Title: envZ, Sensor histidine kinase EnvZ, Escherichia coli

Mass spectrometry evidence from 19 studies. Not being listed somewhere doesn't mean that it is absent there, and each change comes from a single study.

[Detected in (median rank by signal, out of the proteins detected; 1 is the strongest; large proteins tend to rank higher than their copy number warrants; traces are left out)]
  cultured cells (Escherichia coli with Escherichia virus T7); rank 1500 of 2700 (1 study)
  cultured cells; rank 1400 of 2300 (12 studies, middle half 1200 to 1500)
  biofilm; rank 1700 of 2500 (1 study)

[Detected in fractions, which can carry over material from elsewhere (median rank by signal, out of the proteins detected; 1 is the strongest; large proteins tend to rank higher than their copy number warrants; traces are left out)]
  cultured cells, membrane vesicles, gradient fraction 4; rank 300 of 2000 (1 study)
  cultured cells, membrane vesicles, gradient fraction 5; rank 330 of 2000 (1 study)
  cultured cells, membrane vesicles, gradient fraction 3; rank 360 of 1600 (1 study)
  cultured cells, membrane vesicles, gradient fraction 6; rank 410 of 2000 (1 study)
  cultured cells, membranes; rank 450 of 2000 (1 study)
  cultured cells, membrane vesicles, gradient fraction 7; rank 540 of 2000 (1 study)

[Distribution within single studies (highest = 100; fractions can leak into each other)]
  fractions of cultured cells: membrane vesicles, gradient fraction 4 100, membrane vesicles, gradient fraction 5 84, membrane vesicles, gradient fraction 3 75, membrane vesicles, gradient fraction 6 63, down to membrane vesicles, gradient fraction 8 32

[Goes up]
  Escherichia coli ATCC 25922 grown to early stationary phase in Mueller-Hinton broth; nitroxoline-resistant mutant M1 vs wild type: 1.7-fold (n=4)
  Escherichia coli ATCC 25922 grown to early stationary phase in Mueller-Hinton broth; nitroxoline-resistant mutant M10 vs wild type: 2.9-fold (n=4)
  Escherichia coli BW25113 cells grown in Mueller Hinton broth, exponential phase; tolC ybjP double deletion vs wild type, exponential phase: 1.8-fold (n=3)

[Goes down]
  Escherichia coli MG1655 cultures; CP4-57 prophage deletion vs wild type, mid-log in LB: 1.6-fold (n=3)
  Escherichia coli K-12 MG1655 cells grown in MOPS glucose minimal medium; aerobic vs anaerobic growth, wild type: 2.1-fold (n=3)

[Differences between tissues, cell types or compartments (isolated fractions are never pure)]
  Escherichia coli K-12 MG1655 cells grown in LB to early stationary phase; Tris/SDS-soluble fraction vs Tris-soluble fraction: quantified only in SDS-soluble (n=3)